## Sorted neurons versus neural progenitors in day-40 human telencephalic organoids [1-251 of 2015]

Telencephalic organoids were grown from H9 human embryonic stem cells carrying a SOX2-EGFP knock-in, which marks progenitors, and a synapsin-1 promoter dTomato reporter, which marks neurons. At day 40 the organoids were dissociated, and dTomato-positive neurons were compared with EGFP-positive progenitors sorted by FACS.

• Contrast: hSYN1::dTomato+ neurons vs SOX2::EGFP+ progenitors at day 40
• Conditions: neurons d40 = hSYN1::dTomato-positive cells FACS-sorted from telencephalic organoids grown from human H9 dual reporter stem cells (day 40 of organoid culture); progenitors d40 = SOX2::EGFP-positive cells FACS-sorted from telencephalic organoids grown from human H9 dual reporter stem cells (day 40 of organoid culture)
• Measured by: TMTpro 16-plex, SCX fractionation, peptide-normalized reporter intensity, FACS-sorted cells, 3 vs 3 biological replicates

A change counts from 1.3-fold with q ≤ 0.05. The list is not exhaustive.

Of 5764 proteins compared, 978 were higher and 1037 lower in “neurons d40” than in “progenitors d40”.

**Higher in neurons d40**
• SULT4A1, Sulfotransferase 4A1 [Q9BR01] — 7.2x, 3/3 agree
• CELF4, CUGBP Elav-like family member 4 [Q9BZC1] — 6.9x, 3/3 agree
• EBF3, Transcription factor COE3 [Q9H4W6] — 6.6x, 3/3 agree
• SYN3, Synapsin-3 [O14994] — 6.4x, 3/3 agree
• CELF3, CUGBP Elav-like family member 3 [Q5SZQ8] — 6x, 3/3 agree
• CPNE4, Copine-4 [Q96A23] — 5.7x, 3/3 agree
• NSG2, Neuronal vesicle trafficking-associated protein 2 [Q9Y328] — 5.2x, 3/3 agree
• NAPB, Beta-soluble NSF attachment protein [Q9H115] — 4.8x, 3/3 agree
• STMN2, Stathmin-2 [Q93045] — 4.7x, 3/3 agree
• RAB3A, Ras-related protein Rab-3A [P20336] — 4.7x, 3/3 agree
• INA, Alpha-internexin [Q16352] — 4.7x, 3/3 agree
• MAPT, Microtubule-associated protein tau [P10636] — 4.5x, 3/3 agree
• REEP1, Receptor expression-enhancing protein 1 [Q9H902] — 4.5x, 3/3 agree
• CAMK2B, Calcium/calmodulin-dependent protein kinase type II subunit beta [Q13554] — 4.5x, 3/3 agree
• GRIA2, Glutamate receptor 2 [P42262] — 4.1x, 3/3 agree
• NECAP1, Adaptin ear-binding coat-associated protein 1 [Q8NC96] — 4x, 3/3 agree
• NEFM, Neurofilament medium polypeptide [P07197] — 4x, 3/3 agree
• SCG2, Secretogranin-2 [P13521] — 3.9x, 3/3 agree
• CDKN1B, Cyclin-dependent kinase inhibitor 1B [P46527] — 3.9x, 3/3 agree
• MAP2, Microtubule-associated protein 2 [P11137] — 3.9x, 3/3 agree
• VSNL1, Visinin-like protein 1 [P62760] — 3.8x, 3/3 agree
• PRPH, Peripherin [P41219] — 3.8x, 3/3 agree
• EPB41L1, Band 4.1-like protein 1 [Q9H4G0] — 3.8x, 3/3 agree
• TBR1, T-box brain protein 1 [Q16650] — 3.7x, 3/3 agree
• ACTL6B, Actin-like protein 6B [O94805] — 3.7x, 3/3 agree
• EEF1A2, Elongation factor 1-alpha 2 [Q05639] — 3.6x, 3/3 agree
• DNM1, Dynamin-1 [Q05193] — 3.6x, 3/3 agree
• SLC1A2, Excitatory amino acid transporter 2 [P43004] — 3.6x, 3/3 agree
• TAGLN3, Transgelin-3 [Q9UI15] — 3.6x, 3/3 agree
• DCX, Neuronal migration protein doublecortin [O43602] — 3.6x, 3/3 agree
• LMTK3, Serine/threonine-protein kinase LMTK3 [Q96Q04] — 3.6x, 3/3 agree
• VSTM2L, V-set and transmembrane domain-containing protein 2-like protein [Q96N03] — 3.6x, 3/3 agree
• GPRASP1, G-protein coupled receptor-associated sorting protein 1 [Q5JY77] — 3.6x, 3/3 agree
• CDC42BPA, Serine/threonine-protein kinase MRCK alpha [Q5VT25] — 3.5x, 3/3 agree
• GAP43, Neuromodulin [P17677] — 3.5x, 3/3 agree
• PCSK1N, ProSAAS [Q9UHG2] — 3.5x, 3/3 agree
• CALB2, Calretinin [P22676] — 3.5x, 3/3 agree
• NDRG4, Protein NDRG4 [Q9ULP0] — 3.5x, 3/3 agree
• CPEB4, Cytoplasmic polyadenylation element-binding protein 4 [Q17RY0] — 3.4x, 3/3 agree
• MAPRE3, Microtubule-associated protein RP/EB family member 3 [Q9UPY8] — 3.4x, 3/3 agree
• PRKAR2B, cAMP-dependent protein kinase type II-beta regulatory subunit [P31323] — 3.4x, 3/3 agree
• SNAP91, Clathrin coat assembly protein AP180 [O60641] — 3.4x, 3/3 agree
• ABRACL, Costars family protein ABRACL [Q9P1F3] — 3.4x, 3/3 agree
• KHDRBS3, KH domain-containing, RNA-binding, signal transduction-associated protein 3 [O75525] — 3.3x, 3/3 agree
• SNCA, Alpha-synuclein [P37840] — 3.3x, 3/3 agree
• LIN28A, Protein lin-28 homolog A [Q9H9Z2] — 3.3x, 3/3 agree
• SYN1, Synapsin-1 [P17600] — 3.3x, 3/3 agree
• CNRIP1, CB1 cannabinoid receptor-interacting protein 1 [Q96F85] — 3.3x, 3/3 agree
• HMGN4, High mobility group nucleosome-binding domain-containing protein 4 [O00479] — 3.3x, 3/3 agree
• TMEM35A, Novel acetylcholine receptor chaperone [Q53FP2] — 3.3x, 3/3 agree
• SERPINI1, Neuroserpin [Q99574] — 3.3x, 3/3 agree
• TMOD2, Tropomodulin-2 [Q9NZR1] — 3.2x, 3/3 agree
• RTN1, Reticulon-1 [Q16799] — 3.2x, 3/3 agree
• ELAVL3, ELAV-like protein 3 [Q14576] — 3.2x, 3/3 agree
• REEP2, Receptor expression-enhancing protein 2 [Q9BRK0] — 3.2x, 3/3 agree
• SH3GL3, Endophilin-A3 [Q99963] — 3.2x, 3/3 agree
• ZNF581, Zinc finger protein 581 [Q9P0T4] — 3.2x, 3/3 agree
• CAMK2A, Calcium/calmodulin-dependent protein kinase type II subunit alpha [Q9UQM7] — 3.1x, 3/3 agree
• ISLR2, Immunoglobulin superfamily containing leucine-rich repeat protein 2 [Q6UXK2] — 3.1x, 3/3 agree
• HSPA12A, Heat shock 70 kDa protein 12A [O43301] — 3.1x, 3/3 agree
• DCLK1, Serine/threonine-protein kinase DCLK1 [O15075] — 3x, 3/3 agree
• SCG3, Secretogranin-3 [Q8WXD2] — 3x, 3/3 agree
• TSC22D3, TSC22 domain family protein 3 [Q99576] — 3x, 3/3 agree
• MYO10, Unconventional myosin-X [Q9HD67] — 3x, 3/3 agree
• CPLX2, Complexin-2 [Q6PUV4] — 3x, 3/3 agree
• GDAP1L1, Ganglioside-induced differentiation-associated protein 1-like 1 [Q96MZ0] — 3x, 3/3 agree
• PGM2L1, Glucose 1,6-bisphosphate synthase [Q6PCE3] — 3x, 3/3 agree
• SEPTIN5, Septin-5 [Q99719] — 3x, 3/3 agree
• BRSK1, Serine/threonine-protein kinase BRSK1 [Q8TDC3] — 2.9x, 3/3 agree
• CKMT1A, Creatine kinase U-type, mitochondrial [P12532] — 2.9x, 3/3 agree
• VAMP4, Vesicle-associated membrane protein 4 [O75379] — 2.9x, 3/3 agree
• KIF21B, Kinesin-like protein KIF21B [O75037] — 2.9x, 3/3 agree
• ARRB1, Beta-arrestin-1 [P49407] — 2.9x, 3/3 agree
• APBA1, Amyloid-beta A4 precursor protein-binding family A member 1 [Q02410] — 2.9x, 3/3 agree
• ATP1A3, Sodium/potassium-transporting ATPase subunit alpha-3 [P13637] — 2.9x, 3/3 agree
• DLGAP1, Disks large-associated protein 1 [O14490] — 2.9x, 3/3 agree
• ADARB1, Double-stranded RNA-specific editase 1 [P78563] — 2.9x, 3/3 agree
• ATP5IF1, ATPase inhibitor, mitochondrial [Q9UII2] — 2.9x, 3/3 agree
• ACSL4, Long-chain-fatty-acid--CoA ligase 4 [O60488] — 2.9x, 3/3 agree
• SSR4, Translocon-associated protein subunit delta [P51571] — 2.9x, 3/3 agree
• MANEAL, Glycoprotein endo-alpha-1,2-mannosidase-like protein [Q5VSG8] — 2.8x, 3/3 agree
• PRKAR1B, cAMP-dependent protein kinase type I-beta regulatory subunit [P31321] — 2.8x, 3/3 agree
• KIF5C, Kinesin heavy chain isoform 5C [O60282] — 2.8x, 3/3 agree
• ELAPOR2, Endosome/lysosome-associated apoptosis and autophagy regulator family member 2 [A8MWY0] — 2.8x, 3/3 agree
• GLRX, Glutaredoxin-1 [P35754] — 2.8x, 3/3 agree
• CLTB, Clathrin light chain B [P09497] — 2.8x, 3/3 agree
• NRP2, Neuropilin-2 [O60462] — 2.8x, 3/3 agree
• TPPP, Tubulin polymerization-promoting protein [O94811] — 2.8x, 3/3 agree
• PHYHIP, Phytanoyl-CoA hydroxylase-interacting protein [Q92561] — 2.8x, 3/3 agree
• FABP3, Fatty acid-binding protein, heart [P05413] — 2.8x, 3/3 agree
• GABRA3, Gamma-aminobutyric acid receptor subunit alpha-3 [P34903] — 2.7x, 3/3 agree
• GUCY1A2, Guanylate cyclase soluble subunit alpha-2 [P33402] — 2.7x, 3/3 agree
• CARMIL3, Capping protein, Arp2/3 and myosin-I linker protein 3 [Q8ND23] — 2.7x, 3/3 agree
• DMTN, Dematin [Q08495] — 2.7x, 3/3 agree
• PHYHIPL, Phytanoyl-CoA hydroxylase-interacting protein-like [Q96FC7] — 2.7x, 3/3 agree
• GNG2, Guanine nucleotide-binding protein G(I)/G(S)/G(O) subunit gamma-2 [P59768] — 2.7x, 3/3 agree
• YIF1B, Protein YIF1B [Q5BJH7] — 2.7x, 3/3 agree
• TUBB3, Tubulin beta-3 chain [Q13509] — 2.7x, 3/3 agree
• ZC2HC1A, Zinc finger C2HC domain-containing protein 1A [Q96GY0] — 2.7x, 3/3 agree
• CORO2B, Coronin-2B [Q9UQ03] — 2.6x, 3/3 agree
• MTCL3, Microtubule cross-linking factor 3 [Q5TF21] — 2.6x, 3/3 agree
• RRAGB, Ras-related GTP-binding protein B [Q5VZM2] — 2.6x, 3/3 agree
• SLC25A4, ADP/ATP translocase 1 [P12235] — 2.6x, 3/3 agree
• AKAP14, A-kinase anchor protein 14 [Q86UN6] — 2.6x, 3/3 agree
• PPFIA3, Liprin-alpha-3 [O75145] — 2.6x, 3/3 agree
• SCRT1, Transcriptional repressor scratch 1 [Q9BWW7] — 2.6x, 3/3 agree
• DNM3, Dynamin-3 [Q9UQ16] — 2.6x, 3/3 agree
• GDAP1, Ganglioside-induced differentiation-associated protein 1 [Q8TB36] — 2.6x, 3/3 agree
• COX17, Cytochrome c oxidase copper chaperone [Q14061] — 2.6x, 3/3 agree
• TRIO, Triple functional domain protein [O75962] — 2.6x, 3/3 agree
• CMAS, N-acylneuraminate cytidylyltransferase [Q8NFW8] — 2.5x, 3/3 agree
• MAP6, Microtubule-associated protein 6 [Q96JE9] — 2.5x, 3/3 agree
• HAGH, Hydroxyacylglutathione hydrolase, mitochondrial [Q16775] — 2.5x, 3/3 agree
• NPTXR, Neuronal pentraxin receptor [O95502] — 2.5x, 3/3 agree
• STXBP1, Syntaxin-binding protein 1 [P61764] — 2.5x, 3/3 agree
• GABBR1, Gamma-aminobutyric acid type B receptor subunit 1 [Q9UBS5] — 2.5x, 3/3 agree
• OCIAD2, OCIA domain-containing protein 2 [Q56VL3] — 2.5x, 3/3 agree
• MYO5A, Unconventional myosin-Va [Q9Y4I1] — 2.5x, 3/3 agree
• KLHL29, Kelch-like protein 29 [Q96CT2] — 2.5x, 3/3 agree
• DPYSL3, Dihydropyrimidinase-related protein 3 [Q14195] — 2.5x, 3/3 agree
• NOVA1, RNA-binding protein Nova-1 [P51513] — 2.5x, 3/3 agree
• MYT1L, Myelin transcription factor 1-like protein [Q9UL68] — 2.5x, 3/3 agree
• JAKMIP1, Janus kinase and microtubule-interacting protein 1 [Q96N16] — 2.5x, 3/3 agree
• SCAPER, S phase cyclin A-associated protein in the endoplasmic reticulum [Q9BY12] — 2.5x, 3/3 agree
• SEPTIN3, Neuronal-specific septin-3 [Q9UH03] — 2.4x, 3/3 agree

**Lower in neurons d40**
• GNG5, Guanine nucleotide-binding protein G(I)/G(S)/G(O) subunit gamma-5 [P63218] — 5.9x, 3/3 agree
• TACC3, Transforming acidic coiled-coil-containing protein 3 [Q9Y6A5] — 5.7x, 3/3 agree
• PCNA, Proliferating cell nuclear antigen [P12004] — 5.6x, 3/3 agree
• GINS1, DNA replication complex GINS protein PSF1 [Q14691] — 5.2x, 3/3 agree
• INCENP, Inner centromere protein [Q9NQS7] — 5.1x, 3/3 agree
• KRT18, Keratin, type I cytoskeletal 18 [P05783] — 5x, 3/3 agree
• SLC2A1, Solute carrier family 2, facilitated glucose transporter member 1 [P11166] — 4.7x, 3/3 agree
• CASP7, Caspase-7 [P55210] — 4.7x, 3/3 agree
• CENPT, Centromere protein T [Q96BT3] — 4.6x, 3/3 agree
• CRB2, Protein crumbs homolog 2 [Q5IJ48] — 4.6x, 3/3 agree
• NES, Nestin [P48681] — 4.5x, 3/3 agree
• DLGAP5, Disks large-associated protein 5 [Q15398] — 4.5x, 3/3 agree
• MCM7, DNA replication licensing factor MCM7 [P33993] — 4.5x, 3/3 agree
• PLS3, Plastin-3 [P13797] — 4.4x, 3/3 agree
• NDC80, Kinetochore protein NDC80 homolog [O14777] — 4.3x, 3/3 agree
• CCNA2, Cyclin-A2 [P20248] — 4.3x, 3/3 agree
• EFHD1, EF-hand domain-containing protein D1 [Q9BUP0] — 4.2x, 3/3 agree
• GINS3, DNA replication complex GINS protein PSF3 [Q9BRX5] — 4.2x, 3/3 agree
• MCM4, DNA replication licensing factor MCM4 [P33991] — 4.1x, 3/3 agree
• CHAF1A, Chromatin assembly factor 1 subunit A [Q13111] — 4.1x, 3/3 agree
• MCM3, DNA replication licensing factor MCM3 [P25205] — 4x, 3/3 agree
• TOP2A, DNA topoisomerase 2-alpha [P11388] — 4x, 3/3 agree
• STK26, Serine/threonine-protein kinase 26 [Q9P289] — 4x, 3/3 agree
• DMRTA2, Doublesex- and mab-3-related transcription factor A2 [Q96SC8] — 4x, 3/3 agree
• GPX8, Probable glutathione peroxidase 8 [Q8TED1] — 4x, 3/3 agree
• KIF20A, Kinesin-like protein KIF20A [O95235] — 4x, 3/3 agree
• KIF22, Kinesin-like protein KIF22 [Q14807] — 3.9x, 3/3 agree
• PRC1, Protein regulator of cytokinesis 1 [O43663] — 3.9x, 3/3 agree
• CREB5, Cyclic AMP-responsive element-binding protein 5 [Q02930] — 3.9x, 3/3 agree
• BLM, RecQ-like DNA helicase BLM [P54132] — 3.9x, 3/3 agree
• ATG9A, Autophagy-related protein 9A [Q7Z3C6] — 3.9x, 3/3 agree
• CHAF1B, Chromatin assembly factor 1 subunit B [Q13112] — 3.8x, 3/3 agree
• PDLIM5, PDZ and LIM domain protein 5 [Q96HC4] — 3.8x, 3/3 agree
• PCLAF, PCNA-associated factor [Q15004] — 3.8x, 3/3 agree
• HDAC1, Histone deacetylase 1 [Q13547] — 3.8x, 3/3 agree
• MCM6, DNA replication licensing factor MCM6 [Q14566] — 3.7x, 3/3 agree
• PBK, Lymphokine-activated killer T-cell-originated protein kinase [Q96KB5] — 3.7x, 3/3 agree
• SMC4, Structural maintenance of chromosomes protein 4 [Q9NTJ3] — 3.7x, 3/3 agree
• NOS1AP, Carboxyl-terminal PDZ ligand of neuronal nitric oxide synthase protein [O75052] — 3.7x, 3/3 agree
• CEP290, Centrosomal protein of 290 kDa [O15078] — 3.7x, 3/3 agree
• DUT, Deoxyuridine 5'-triphosphate nucleotidohydrolase, mitochondrial [P33316] — 3.7x, 3/3 agree
• EYA3, Protein phosphatase EYA3 [Q99504] — 3.6x, 3/3 agree
• UHRF1, E3 ubiquitin-protein ligase UHRF1 [Q96T88] — 3.6x, 3/3 agree
• PDCD4, Programmed cell death protein 4 [Q53EL6] — 3.5x, 3/3 agree
• MCM2, DNA replication licensing factor MCM2 [P49736] — 3.5x, 3/3 agree
• POLA2, DNA polymerase alpha subunit B [Q14181] — 3.5x, 3/3 agree
• MAPKAPK3, MAP kinase-activated protein kinase 3 [Q16644] — 3.5x, 3/3 agree
• DHFR, Dihydrofolate reductase [P00374] — 3.4x, 3/3 agree
• S100A13, Protein S100-A13 [Q99584] — 3.4x, 3/3 agree
• DACH1, Dachshund homolog 1 [Q9UI36] — 3.4x, 3/3 agree
• NUF2, Kinetochore protein Nuf2 [Q9BZD4] — 3.4x, 3/3 agree
• CHEK1, Serine/threonine-protein kinase Chk1 [O14757] — 3.4x, 3/3 agree
• PSAT1, Phosphoserine aminotransferase [Q9Y617] — 3.3x, 3/3 agree
• FDX1, Adrenodoxin, mitochondrial [P10109] — 3.3x, 3/3 agree
• HELLS, Lymphoid-specific helicase [Q9NRZ9] — 3.3x, 3/3 agree
• AURKB, Aurora kinase B [Q96GD4] — 3.3x, 3/3 agree
• SMC2, Structural maintenance of chromosomes protein 2 [O95347] — 3.3x, 3/3 agree
• MAD2L1, Mitotic spindle assembly checkpoint protein MAD2A [Q13257] — 3.3x, 3/3 agree
• MCM5, DNA replication licensing factor MCM5 [P33992] — 3.3x, 3/3 agree
• DIAPH2, Protein diaphanous homolog 2 [O60879] — 3.2x, 3/3 agree
• RNASEH2C, Ribonuclease H2 subunit C [Q8TDP1] — 3.2x, 3/3 agree
• NCAPG, Condensin complex subunit 3 [Q9BPX3] — 3.2x, 3/3 agree
• CENPL, Centromere protein L [Q8N0S6] — 3.2x, 3/3 agree
• KIF4A, Chromosome-associated kinesin KIF4A [O95239] — 3.2x, 3/3 agree
• YAP1, Transcriptional coactivator YAP1 [P46937] — 3.2x, 3/3 agree
• TSEN2, tRNA-splicing endonuclease subunit Sen2 [Q8NCE0] — 3.2x, 3/3 agree
• MND1, Meiotic nuclear division protein 1 homolog [Q9BWT6] — 3.2x, 3/3 agree
• POLA1, DNA polymerase alpha catalytic subunit [P09884] — 3.2x, 3/3 agree
• NEDD1, Protein NEDD1 [Q8NHV4] — 3.2x, 3/3 agree
• FAM114A1, Protein NOXP20 [Q8IWE2] — 3.2x, 3/3 agree
• CENPM, Centromere protein M [Q9NSP4] — 3.2x, 3/3 agree
• TK1, Thymidine kinase, cytosolic [P04183] — 3.1x, 3/3 agree
• FANCD2, Fanconi anemia group D2 protein [Q9BXW9] — 3.1x, 3/3 agree
• BNIP3, BCL2/adenovirus E1B 19 kDa protein-interacting protein 3 [Q12983] — 3.1x, 3/3 agree
• POLD3, DNA polymerase delta subunit 3 [Q15054] — 3.1x, 3/3 agree
• PLPP6, Polyisoprenoid diphosphate/phosphate phosphohydrolase PLPP6 [Q8IY26] — 3.1x, 3/3 agree
• POLD1, DNA polymerase delta catalytic subunit [P28340] — 3x, 3/3 agree
• CDK1, Cyclin-dependent kinase 1 [P06493] — 3x, 3/3 agree
• SPC24, Kinetochore protein Spc24 [Q8NBT2] — 3x, 3/3 agree
• MKI67, Proliferation marker protein Ki-67 [P46013] — 3x, 3/3 agree
• MTFR1, Mitochondrial fission regulator 1 [Q15390] — 3x, 3/3 agree
• CCDC8, Coiled-coil domain-containing protein 8 [Q9H0W5] — 3x, 3/3 agree
• CTNNA1, Catenin alpha-1 [P35221] — 3x, 3/3 agree
• UTRN, Utrophin [P46939] — 3x, 3/3 agree
• ERBIN, Erbin [Q96RT1] — 3x, 3/3 agree
• PRDM16, Histone-lysine N-methyltransferase PRDM16 [Q9HAZ2] — 3x, 3/3 agree
• ADAM9, Disintegrin and metalloproteinase domain-containing protein 9 [Q13443] — 2.9x, 3/3 agree
• RRM1, Ribonucleoside-diphosphate reductase large subunit [P23921] — 2.9x, 3/3 agree
• KIF2C, Kinesin-like protein KIF2C [Q99661] — 2.9x, 3/3 agree
• HAUS4, HAUS augmin-like complex subunit 4 [Q9H6D7] — 2.9x, 3/3 agree
• GINS4, DNA replication complex GINS protein SLD5 [Q9BRT9] — 2.9x, 3/3 agree
• RIOX2, Ribosomal oxygenase 2 [Q8IUF8] — 2.9x, 3/3 agree
• NASP, Nuclear autoantigenic sperm protein [P49321] — 2.9x, 3/3 agree
• NEDD9, Enhancer of filamentation 1 [Q14511] — 2.9x, 3/3 agree
• SALL1, Sal-like protein 1 [Q9NSC2] — 2.9x, 3/3 agree
• PRIM2, DNA primase large subunit [P49643] — 2.9x, 3/3 agree
• NECAP2, Adaptin ear-binding coat-associated protein 2 [Q9NVZ3] — 2.9x, 3/3 agree
• IFT56, Intraflagellar transport protein 56 [A0AVF1] — 2.8x, 3/3 agree
• SELENOK, Selenoprotein K [Q9Y6D0] — 2.8x, 3/3 agree
• TRIP13, Pachytene checkpoint protein 2 homolog [Q15645] — 2.8x, 3/3 agree
• FANCI, Fanconi anemia group I protein [Q9NVI1] — 2.8x, 3/3 agree
• KIF15, Kinesin-like protein KIF15 [Q9NS87] — 2.8x, 3/3 agree
• NCAPD2, Condensin complex subunit 1 [Q15021] — 2.8x, 3/3 agree
• CBX2, Chromobox protein homolog 2 [Q14781] — 2.8x, 3/3 agree
• PSMG1, Proteasome assembly chaperone 1 [O95456] — 2.8x, 3/3 agree
• BSG, Basigin [P35613] — 2.8x, 3/3 agree
• DNAAF5, Dynein axonemal assembly factor 5 [Q86Y56] — 2.7x, 3/3 agree
• AIF1L, Allograft inflammatory factor 1-like [Q9BQI0] — 2.7x, 3/3 agree
• LIG1, DNA ligase 1 [P18858] — 2.7x, 3/3 agree
• SPART, Spartin [Q8N0X7] — 2.7x, 3/3 agree
• ANXA11, Annexin A11 [P50995] — 2.7x, 3/3 agree
• ITGA2, Integrin alpha-2 [P17301] — 2.7x, 3/3 agree
• TONSL, Tonsoku-like protein [Q96HA7] — 2.7x, 3/3 agree
• SOX9, Transcription factor SOX-9 [P48436] — 2.7x, 3/3 agree
• TRIP6, Thyroid receptor-interacting protein 6 [Q15654] — 2.7x, 3/3 agree
• KIF23, Kinesin-like protein KIF23 [Q02241] — 2.7x, 3/3 agree
• TRIM5, Tripartite motif-containing protein 5 [Q9C035] — 2.7x, 3/3 agree
• CA2, Carbonic anhydrase 2 [P00918] — 2.7x, 3/3 agree
• FKBP10, Peptidyl-prolyl cis-trans isomerase FKBP10 [Q96AY3] — 2.6x, 3/3 agree
• RFC3, Replication factor C subunit 3 [P40938] — 2.6x, 3/3 agree
• NT5DC1, 5'-nucleotidase domain-containing protein 1 [Q5TFE4] — 2.6x, 3/3 agree
• PRIM1, DNA primase small subunit [P49642] — 2.6x, 3/3 agree
• JAM2, Junctional adhesion molecule B [P57087] — 2.6x, 3/3 agree
• EFNB1, Ephrin-B1 [P98172] — 2.6x, 3/3 agree
• RRM2, Ribonucleoside-diphosphate reductase subunit M2 [P31350] — 2.6x, 3/3 agree
• TIMM8B, Mitochondrial import inner membrane translocase subunit Tim8 B [Q9Y5J9] — 2.6x, 3/3 agree

Proteins that are higher in neurons include synaptic and cytoskeletal proteins (SYN3, RAB3A, DNM1, INA, NEFM, MAP2) and the deep-layer cortical factor TBR1. Progenitors carry more DNA replication machinery (MCM, GINS and PCNA) and mitotic proteins (TOP2A, NDC80, KIF20A), along with the radial glia proteins nestin, CRB2 and EMX2.